# Rab27b – Ras-related protein Rab-27B, Rattus norvegicus

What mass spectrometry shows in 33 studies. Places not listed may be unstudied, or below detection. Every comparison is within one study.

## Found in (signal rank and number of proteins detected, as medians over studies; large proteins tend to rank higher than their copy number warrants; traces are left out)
- blood — rank 180 of 1400 (1 study)
- spleen — rank 1000 of 2600 (1 study)
- submandibular gland — rank 1600 of 4700 (1 study)
- lung — rank 1800 of 5100 (3 studies, 1400 to 2500)
- spinal cord — rank 1900 of 5500 (4 studies, 1200 to 2200)
- prostate — rank 1800 of 3900 (1 study)
- neurointermediate lobe of pituitary — rank 2700 of 7400 (2 studies, 2600 to 2800)
- INS-1E cells — rank 3100 of 10000 (1 study)
- brain — rank 1800 of 3100 (4 studies, 1400 to 2300)
- nucleus accumbens — rank 2500 of 5900 (2 studies, 2400 to 2600)
- frontal cortex — rank 2500 of 5800 (2 studies, 2100 to 3000)
- medial amygdala — rank 2300 of 4500 (1 study)
- medial prefrontal cortex — rank 2300 of 4500 (1 study)
- hippocampus — rank 2700 of 5200 (6 studies, 2200 to 3800)
- lateral septum — rank 2500 of 3800 (1 study)
- left atrium — rank 3500 of 5600 (1 study)
- right atrium — rank 3900 of 5700 (1 study)
- glomerulus — rank 4300 of 6200 (1 study)

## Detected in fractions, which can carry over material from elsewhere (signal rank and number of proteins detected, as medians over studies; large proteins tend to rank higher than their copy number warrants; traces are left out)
- brain, synaptic vesicles — rank 230 of 2300 (2 studies, 150 to 310)
- frontal cortex, synaptosomes — rank 1400 of 6700 (1 study)
- INS-1E cells, nucleus — rank 2200 of 9300 (1 study)
- INS-1E cells, membranes — rank 2700 of 9300 (1 study)

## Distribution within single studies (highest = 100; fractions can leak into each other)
- fractions of INS-1E cells: nucleus 100, membranes 62, whole 52, cytoplasm 29

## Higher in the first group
- angiotumoroids of primary rat breast tumor cells co-cultured with adipose-derived microvascular fragments in low-attachment culture vs spheroids of rat adipose-derived microvascular fragments grown in low-attachment culture | angiotumoroid (tumor cells plus microvascular fragments) vs microvascular fragment spheroid | quantified only in Angiotumoroid (n=4)

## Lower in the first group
- membrane-enriched fraction of rat L6 myoblast cell line differentiated into myotubes | 3 days of differentiation vs undifferentiated myoblasts | 1.5-fold (n=3)
- membrane-enriched fraction of rat L6 myoblast cell line differentiated into myotubes | 7-day myotubes vs undifferentiated myoblasts | 1.8-fold (n=3)

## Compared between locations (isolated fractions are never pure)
- Rattus norvegicus brain | synaptic vesicle fraction vs synaptosome fraction | 24-fold higher (n=3)
- Rattus norvegicus INS-1E cells | cytoplasm vs total lysate | 2.5-fold lower (n=3)
- Rattus norvegicus INS-1E cells | nucleus vs total lysate | 1.8-fold higher (n=3)
- Rattus norvegicus | kidney vs lung | 8.7-fold lower (n=8, technical repeats)
- Rattus norvegicus | lung vs kidney | 3.6-fold higher (n=4)